# LOC100812952 (Serine hydroxymethyltransferase) in Glycine max [A0A0R4J574]

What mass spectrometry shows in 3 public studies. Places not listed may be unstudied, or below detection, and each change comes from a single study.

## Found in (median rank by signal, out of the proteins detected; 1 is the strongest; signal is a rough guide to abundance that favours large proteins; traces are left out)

root — #210 of 5500 (1 study)
leaf — #1700 of 7200 (1 study)

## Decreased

Tetranychus urticae infestation (21 days) vs not infested, in leaves of soybean plants (Glycine max): 4.5-fold (n=3)